VIT_08s0007g06060, Glucan endo-1,3-beta-D-glucosidase, Vitis vinifera

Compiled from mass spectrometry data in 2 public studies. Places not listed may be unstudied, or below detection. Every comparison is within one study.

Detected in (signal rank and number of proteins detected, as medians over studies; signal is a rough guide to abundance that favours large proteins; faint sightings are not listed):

  berry skin (Vitis vinifera with Vitis berlandieri with Vitis riparia) — #280 of 1000 (1 study)
  berry skin — #600 of 940 (1 study)

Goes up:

  berry mesocarp of Niagara Rosada grapevine | post-veraison vs pre-veraison | 1.9x (n=3)
  berry mesocarp of Niagara Rosada grapevine | post-veraison vs veraison | 2.3x (n=3)